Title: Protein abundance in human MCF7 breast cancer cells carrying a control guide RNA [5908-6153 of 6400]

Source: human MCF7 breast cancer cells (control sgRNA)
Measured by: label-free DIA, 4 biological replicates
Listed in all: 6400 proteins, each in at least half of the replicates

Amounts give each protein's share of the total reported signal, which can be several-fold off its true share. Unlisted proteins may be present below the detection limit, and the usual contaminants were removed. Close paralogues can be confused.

rank	gene name	name	abundance (ppm)	found in
5908	CEP85	Centrosomal protein of 85 kDa	3.8	4/4
5909	PCGF3	Polycomb group RING finger protein 3	3.8	4/4
5910	SLC12A4	Solute carrier family 12 member 4	3.8	4/4
5911	KMT2D	Histone-lysine N-methyltransferase 2D	3.8	4/4
5912	STMN3	Stathmin-3	3.8	4/4
5913	MAP1B	Microtubule-associated protein 1B	3.8	4/4
5914	PARP12	Protein mono-ADP-ribosyltransferase PARP12	3.8	4/4
5915	NXN	Nucleoredoxin	3.8	4/4
5916	G6PC3	Glucose-6-phosphatase 3	3.8	4/4
5917	ADCY9	Adenylate cyclase type 9	3.8	3/4
5918	SMAD4	Mothers against decapentaplegic homolog 4	3.8	4/4
5919	GNB1L	Guanine nucleotide-binding protein subunit beta-like protein 1	3.8	4/4
5920	MANEAL	Glycoprotein endo-alpha-1,2-mannosidase-like protein	3.8	4/4
5921	ARHGAP27	Rho GTPase-activating protein 27	3.7	4/4
5922	HAUS3	HAUS augmin-like complex subunit 3	3.7	4/4
5923	RLF	Zinc finger protein Rlf	3.7	4/4
5924	BNIP3	BCL2/adenovirus E1B 19 kDa protein-interacting protein 3	3.7	4/4
5925	RGPD1/RGPD2	RANBP2-like and GRIP domain-containing protein 1	3.7	4/4
5926	ICMT	Protein-S-isoprenylcysteine O-methyltransferase	3.7	4/4
5927	KLHL42	Kelch-like protein 42	3.7	4/4
5928	SLC47A2	Multidrug and toxin extrusion protein 2	3.7	4/4
5929	SOX13	Transcription factor SOX-13	3.7	4/4
5930	ZFYVE26	Zinc finger FYVE domain-containing protein 26	3.7	4/4
5931	FSD1	Fibronectin type III and SPRY domain-containing protein 1	3.7	4/4
5932	CNST	Consortin	3.7	4/4
5933	MLLT1	Protein ENL	3.7	4/4
5934	LYRM9	LYR motif-containing protein 9	3.7	4/4
5935	RASAL1	RasGAP-activating-like protein 1	3.7	4/4
5936	ANAPC10	Anaphase-promoting complex subunit 10	3.6	4/4
5937	LIN37	Protein lin-37 homolog	3.6	4/4
5938	ZFP2	Zinc finger protein ZFP2	3.6	3/4
5939	TUBGCP4	Gamma-tubulin complex component 4	3.6	4/4
5940	SH2D4A	SH2 domain-containing protein 4A	3.6	4/4
5941	GSTCD	Glutathione S-transferase C-terminal domain-containing protein	3.6	4/4
5942	DUS3L	tRNA-dihydrouridine(47) synthase [NAD(P)(+)]-like	3.6	4/4
5943	USP30	Ubiquitin carboxyl-terminal hydrolase 30	3.6	4/4
5944	GLCCI1	Glucocorticoid-induced transcript 1 protein	3.6	4/4
5945	ZNF639	Zinc finger protein 639	3.6	4/4
5946	RNF34	E3 ubiquitin-protein ligase RNF34	3.6	4/4
5947	RSBN1L	Lysine-specific demethylase RSBN1L	3.6	3/4
5948	NIPA1	Magnesium transporter NIPA1	3.6	4/4
5949	KIF5A	Kinesin heavy chain isoform 5A	3.6	4/4
5950	PDZD8	PDZ domain-containing protein 8	3.6	4/4
5951	PIP4K2B	Phosphatidylinositol 5-phosphate 4-kinase type-2 beta	3.6	4/4
5952	UBTD2	Ubiquitin domain-containing protein 2	3.6	2/4
5953	TXNL4B	Thioredoxin-like protein 4B	3.6	4/4
5954	ARHGEF11	Rho guanine nucleotide exchange factor 11	3.6	4/4
5955	GPR180	Integral membrane protein GPR180	3.6	4/4
5956	SEPTIN4	Septin-4	3.6	4/4
5957	SLC25A40	Mitochondrial glutathione transporter SLC25A40	3.6	4/4
5958	EDEM2	ER degradation-enhancing alpha-mannosidase-like protein 2	3.6	4/4
5959	MT-ATP6	ATP synthase F(0) complex subunit a	3.5	4/4
5960	F8	Coagulation factor VIII	3.5	2/4
5961	KDM1B	Lysine-specific histone demethylase 2	3.5	4/4
5962	RAB11FIP4	Rab11 family-interacting protein 4	3.5	4/4
5963	FAAP100	Fanconi anemia core complex-associated protein 100	3.5	4/4
5964	FLT1	Vascular endothelial growth factor receptor 1	3.5	4/4
5965	DCP2	m7GpppN-mRNA hydrolase	3.5	4/4
5966	MICA	MHC class I polypeptide-related sequence A	3.5	4/4
5967	HAUS7	HAUS augmin-like complex subunit 7	3.5	4/4
5968	YIPF1	Protein YIPF1	3.5	4/4
5969	CHTF8	Chromosome transmission fidelity protein 8 homolog	3.5	4/4
5970	CHFR	E3 ubiquitin-protein ligase CHFR	3.5	4/4
5971	KIF14	Kinesin-like protein KIF14	3.5	4/4
5972	CYTH4	Cytohesin-4	3.5	3/4
5973	DTD2	D-aminoacyl-tRNA deacylase 2	3.5	4/4
5974	KLC3	Kinesin light chain 3	3.5	4/4
5975	GPAM	Glycerol-3-phosphate acyltransferase 1, mitochondrial	3.5	4/4
5976	MTNAP1	Mitochondrial nucleoid-associated protein 1	3.5	4/4
5977	IFIH1	Interferon-induced helicase C domain-containing protein 1	3.4	4/4
5978	RHOBTB3	Rho-related BTB domain-containing protein 3	3.4	4/4
5979	SHKBP1	SH3KBP1-binding protein 1	3.4	4/4
5980	YEATS2	YEATS domain-containing protein 2	3.4	4/4
5981	TAX1BP1	Tax1-binding protein 1	3.4	4/4
5982	JADE1	Protein Jade-1	3.4	4/4
5983	NQO2	Ribosyldihydronicotinamide dehydrogenase [quinone]	3.4	4/4
5984	APC	Adenomatous polyposis coli protein	3.4	4/4
5985	GINS2	DNA replication complex GINS protein PSF2	3.4	4/4
5986	ACTR5	Actin-related protein 5	3.4	4/4
5987	TBC1D4/TBC1D1	TBC1 domain family member 4	3.4	4/4
5988	IREB2	Iron-responsive element-binding protein 2	3.4	4/4
5989	DNAJC16	DnaJ homolog subfamily C member 16	3.4	4/4
5990	SH2D3A	SH2 domain-containing protein 3A	3.4	4/4
5991	PPT2	Lysosomal thioesterase PPT2	3.4	4/4
5992	PDCD7	Programmed cell death protein 7	3.4	4/4
5993	SNX14	Sorting nexin-14	3.4	4/4
5994	KIF15	Kinesin-like protein KIF15	3.3	4/4
5995	THAP12	52 kDa repressor of the inhibitor of the protein kinase	3.3	4/4
5996	PUSL1	tRNA pseudouridine synthase-like 1	3.3	4/4
5997	PRKCE	Protein kinase C epsilon type	3.3	4/4
5998	DIP2C	Disco-interacting protein 2 homolog C	3.3	4/4
5999	RPP14	Ribonuclease P protein subunit p14	3.3	4/4
6000	POLL	DNA polymerase lambda	3.3	4/4
6001	NAF1	H/ACA ribonucleoprotein complex non-core subunit NAF1	3.3	4/4
6002	CHSY1	Chondroitin sulfate synthase 1	3.3	4/4
6003	DNAAF2	Protein kintoun	3.3	4/4
6004	PLXDC2	Plexin domain-containing protein 2	3.3	4/4
6005	C2CD2L	Phospholipid transfer protein C2CD2L	3.3	4/4
6006	SERPINB8	Serpin B8	3.3	4/4
6007	LIN54	Protein lin-54 homolog	3.3	4/4
6008	INO80B	INO80 complex subunit B	3.3	4/4
6009	PIAS1	E3 SUMO-protein ligase PIAS1	3.2	4/4
6010	GNG5	Guanine nucleotide-binding protein G(I)/G(S)/G(O) subunit gamma-5	3.2	4/4
6011	TFDP1	Transcription factor Dp-1	3.2	4/4
6012	FAM83D	Protein FAM83D	3.2	4/4
6013	CTNNAL1	Alpha-catulin	3.2	4/4
6014	CPEB2/CPEB3	Cytoplasmic polyadenylation element-binding protein 2	3.2	3/4
6015	PPOX	Protoporphyrinogen oxidase	3.2	4/4
6016	CAVIN1	Caveolae-associated protein 1	3.2	3/4
6017	TSC1	Hamartin	3.2	4/4
6018	HLCS	Biotin--protein ligase	3.2	3/4
6019	IFT74	Intraflagellar transport protein 74 homolog	3.2	4/4
6020	CCNL2	Cyclin-L2	3.2	4/4
6021	ULBP2	UL16-binding protein 2	3.2	4/4
6022	TEPSIN	AP-4 complex accessory subunit Tepsin	3.2	4/4
6023	ZNF740	Zinc finger protein 740	3.2	4/4
6024	RGS12	Regulator of G-protein signaling 12	3.2	4/4
6025	GSPT2	Eukaryotic peptide chain release factor GTP-binding subunit ERF3B	3.2	3/4
6026	MICAL3	[F-actin]-monooxygenase MICAL3	3.1	4/4
6027	SRD5A3	Polyprenal reductase	3.1	4/4
6028	ABCD4	Lysosomal cobalamin transporter ABCD4	3.1	4/4
6029	RBL2	Retinoblastoma-like protein 2	3.1	4/4
6030	TRANK1	TPR and ankyrin repeat-containing protein 1	3.1	4/4
6031	FAM169A	Soluble lamin-associated protein of 75 kDa	3.1	4/4
6032	ZDHHC21	Palmitoyltransferase ZDHHC21	3.1	4/4
6033	CGREF1	Cell growth regulator with EF hand domain protein 1	3.1	4/4
6034	ING5	Inhibitor of growth protein 5	3.1	4/4
6035	PIAS3	E3 SUMO-protein ligase PIAS3	3.1	4/4
6036	LZTFL1	Leucine zipper transcription factor-like protein 1	3.1	4/4
6037	ERICH1	Glutamate-rich protein 1	3.1	4/4
6038	SESN1	Sestrin-1	3	4/4
6039	PPM1F	Protein phosphatase 1F	3	4/4
6040	COP1	E3 ubiquitin-protein ligase COP1	3	4/4
6041	PANK1	Pantothenate kinase 1	3	4/4
6042	PRIMPOL	DNA-directed primase/polymerase protein	3	3/4
6043	KIAA1217	Sickle tail protein homolog	3	4/4
6044	FBXO6	F-box only protein 6	3	4/4
6045	CWC25	Pre-mRNA-splicing factor CWC25 homolog	3	4/4
6046	FLVCR1	Choline/ethanolamine transporter FLVCR1	3	4/4
6047	ZNF768	Zinc finger protein 768	3	4/4
6048	NRP1	Neuropilin-1	3	4/4
6049	SUN2	SUN domain-containing protein 2	3	4/4
6050	ACD	Adrenocortical dysplasia protein homolog	3	4/4
6051	ZNHIT6	Box C/D snoRNA protein 1	3	4/4
6052	AMOTL2	Angiomotin-like protein 2	3	4/4
6053	DEF6	Differentially expressed in FDCP 6 homolog	3	4/4
6054	ATR	Serine/threonine-protein kinase ATR	3	4/4
6055	CISD3	CDGSH iron-sulfur domain-containing protein 3, mitochondrial	2.9	4/4
6056	ZSCAN31	Zinc finger and SCAN domain-containing protein 31	2.9	4/4
6057	FAM110A	Protein FAM110A	2.9	4/4
6058	POLR3H	DNA-directed RNA polymerase III subunit RPC8	2.9	4/4
6059	CYP2E1	Cytochrome P450 2E1	2.9	4/4
6060	ATP2B4	Plasma membrane calcium-transporting ATPase 4	2.9	4/4
6061	EIF2AK4	eIF-2-alpha kinase GCN2	2.9	4/4
6062	NEK9	Serine/threonine-protein kinase Nek9	2.9	4/4
6063	CREB3L4	Cyclic AMP-responsive element-binding protein 3-like protein 4	2.9	4/4
6064	NT5E	5'-nucleotidase	2.9	4/4
6065	ANKS1B/ANKS1A	Ankyrin repeat and sterile alpha motif domain-containing protein 1B	2.9	4/4
6066	PSTPIP2	Proline-serine-threonine phosphatase-interacting protein 2	2.9	4/4
6067	CRAT	Carnitine O-acetyltransferase	2.9	3/4
6068	EOGT	EGF domain-specific O-linked N-acetylglucosamine transferase	2.9	4/4
6069	KMT2B	Histone-lysine N-methyltransferase 2B	2.8	4/4
6070	EYA3	Protein phosphatase EYA3	2.8	4/4
6071	NHS	Actin remodeling regulator NHS	2.8	4/4
6072	HECTD4	Probable E3 ubiquitin-protein ligase HECTD4	2.8	4/4
6073	RNF123	E3 ubiquitin-protein ligase RNF123	2.8	4/4
6074	ETV3	ETS translocation variant 3	2.8	4/4
6075	TRAF4	TNF receptor-associated factor 4	2.8	4/4
6076	RAP1GAP	Rap1 GTPase-activating protein 1	2.8	4/4
6077	POM121	Nuclear envelope pore membrane protein POM 121	2.8	4/4
6078	RNF10	E3 ubiquitin-protein ligase RNF10	2.8	4/4
6079	PLXNA1	Plexin-A1	2.8	4/4
6080	HMMR	Hyaluronan mediated motility receptor	2.8	4/4
6081	SRSF8	Serine/arginine-rich splicing factor 8	2.8	4/4
6082	ARHGAP36	Rho GTPase-activating protein 36	2.8	4/4
6083	KDF1	Keratinocyte differentiation factor 1	2.8	4/4
6084	STIM2	Stromal interaction molecule 2	2.8	4/4
6085	AREG	Amphiregulin	2.7	4/4
6086	RAD51AP1	RAD51-associated protein 1	2.7	4/4
6087	BRD1	Bromodomain-containing protein 1	2.7	4/4
6088	FNTB	Protein farnesyltransferase subunit beta	2.7	4/4
6089	CADPS2	Calcium-dependent secretion activator 2	2.7	4/4
6090	PLEKHB2	Pleckstrin homology domain-containing family B member 2	2.7	4/4
6091	TRPT1	tRNA 2'-phosphotransferase 1	2.7	4/4
6092	FBRSL1	Fibrosin-1-like protein	2.7	4/4
6093	PRKCH	Protein kinase C eta type	2.7	4/4
6094	TNRC6B	Trinucleotide repeat-containing gene 6B protein	2.7	4/4
6095	SYK	Tyrosine-protein kinase SYK	2.7	4/4
6096	NSMAF	Protein FAN	2.7	4/4
6097	USP40	Ubiquitin carboxyl-terminal hydrolase 40	2.7	4/4
6098	BTN2A1	Butyrophilin subfamily 2 member A1	2.7	4/4
6099	MTERF3	Transcription termination factor 3, mitochondrial	2.7	4/4
6100	ZFP64	Zinc finger protein 64	2.6	4/4
6101	CDR2L	Cerebellar degeneration-related protein 2-like	2.6	4/4
6102	PGS1	CDP-diacylglycerol--glycerol-3-phosphate 3-phosphatidyltransferase, mitochondrial	2.6	4/4
6103	RPAP2	Putative RNA polymerase II subunit B1 CTD phosphatase RPAP2	2.6	4/4
6104	REST	RE1-silencing transcription factor	2.6	4/4
6105	ANKRD46	Ankyrin repeat domain-containing protein 46	2.6	2/4
6106	PKP1	Plakophilin-1	2.6	4/4
6107	PCDH1	Protocadherin-1	2.6	4/4
6108	GON4L	GON-4-like protein	2.6	4/4
6109	ZBTB1	Zinc finger and BTB domain-containing protein 1	2.6	4/4
6110	NCOA6	Nuclear receptor coactivator 6	2.6	4/4
6111	OMA1	Metalloendopeptidase OMA1, mitochondrial	2.6	4/4
6112	TNS3	Tensin-3	2.6	4/4
6113	KAT6B	Histone acetyltransferase KAT6B	2.6	4/4
6114	AGTPBP1	Cytosolic carboxypeptidase 1	2.5	4/4
6115	BAP1	Ubiquitin carboxyl-terminal hydrolase BAP1	2.5	4/4
6116	SH2B1	SH2B adapter protein 1	2.5	4/4
6117	NUF2	Kinetochore protein Nuf2	2.5	4/4
6118	TOR2A	Torsin-2A	2.5	4/4
6119	SERPINA12	Serpin A12	2.5	2/4
6120	TMEM134	Transmembrane protein 134	2.5	4/4
6121	GLRX2	Glutaredoxin-2, mitochondrial	2.5	4/4
6122	ZC3H8	Zinc finger CCCH domain-containing protein 8	2.5	4/4
6123	KLF4	Krueppel-like factor 4	2.5	4/4
6124	NAGPA	N-acetylglucosamine-1-phosphodiester alpha-N-acetylglucosaminidase	2.5	4/4
6125	TCIRG1	V-type proton ATPase 116 kDa subunit a 3	2.5	4/4
6126	LRRC45	Leucine-rich repeat-containing protein 45	2.5	4/4
6127	SIGMAR1	Sigma non-opioid intracellular receptor 1	2.5	4/4
6128	SLC19A2	Thiamine transporter 1	2.5	4/4
6129	FAM117B	Protein FAM117B	2.5	4/4
6130	LMBR1	Limb region 1 protein homolog	2.5	4/4
6131	H2BC3	Histone H2B type 1-B	2.5	4/4
6132	MRTFA	Myocardin-related transcription factor A	2.5	4/4
6133	KLHDC2	Kelch domain-containing protein 2	2.5	4/4
6134	PSMC3IP	Homologous-pairing protein 2 homolog	2.4	4/4
6135	SCAI	Protein SCAI	2.4	4/4
6136	TGFB1	Transforming growth factor beta-1 proprotein	2.4	4/4
6137	DENND6A	Protein DENND6A	2.4	4/4
6138	TAB3	TGF-beta-activated kinase 1 and MAP3K7-binding protein 3	2.4	4/4
6139	TTYH3	Protein tweety homolog 3	2.4	4/4
6140	C12orf57	Protein C10	2.4	4/4
6141	RSRC2	Arginine/serine-rich coiled-coil protein 2	2.4	4/4
6142	C18orf21	UPF0711 protein C18orf21	2.4	4/4
6143	PPP1R15B	Protein phosphatase 1 regulatory subunit 15B	2.4	4/4
6144	PSMG4	Proteasome assembly chaperone 4	2.4	4/4
6145	RNASEH1	Ribonuclease H1	2.4	4/4
6146	TCF12	Transcription factor 12	2.4	4/4
6147	NGRN	Neugrin	2.4	4/4
6148	ZDHHC6	Palmitoyltransferase ZDHHC6	2.4	4/4
6149	TFAP4	Transcription factor AP-4	2.4	4/4
6150	SS18L1	Calcium-responsive transactivator	2.3	4/4
6151	RIOK2	Serine/threonine-protein kinase RIO2	2.3	4/4
6152	BICRAL	BRD4-interacting chromatin-remodeling complex-associated protein-like	2.3	4/4
6153	STK11	Serine/threonine-protein kinase STK11	2.3	4/4